**vps-24 (Related to yeast Vacuolar Protein Sorting factor), Caenorhabditis elegans**

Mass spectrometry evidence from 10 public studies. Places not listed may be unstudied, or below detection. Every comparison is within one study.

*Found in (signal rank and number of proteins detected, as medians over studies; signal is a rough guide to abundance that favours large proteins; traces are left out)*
* whole organism [no. 2200 of 4500 (2 studies, 2000 to 2500)]
* young adult [no. 2700 of 5200 (2 studies, 2400 to 3000)]
* whole animal [no. 2900 of 5200 (2 studies, 2100 to 3600)]
* whole body [no. 3400 of 5100 (2 studies)]

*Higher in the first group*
* whole L1 larvae of Caenorhabditis elegans (wild type N2) | UV-B (60 mJ/cm2, 6 h) vs mock treatment | 1.5× (n=5)

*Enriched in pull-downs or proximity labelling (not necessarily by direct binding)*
* TurboID proximity-labelling pull-downs from adult Caenorhabditis elegans | TurboID::NPP-14 pull-down vs TurboID::PIE-1 3'UTR control | 2.7× (n=3)